MTCH1 – Mitochondrial carrier 1, Macaca fascicularis [G7P3C6]

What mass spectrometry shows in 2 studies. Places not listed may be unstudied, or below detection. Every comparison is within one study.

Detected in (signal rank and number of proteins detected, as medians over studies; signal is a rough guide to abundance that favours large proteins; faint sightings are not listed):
liver	no. 1300 of 4300 (1 study)
spinal cord	no. 2000 of 5200 (1 study)
cerebral cortex	no. 2300 of 5300 (1 study)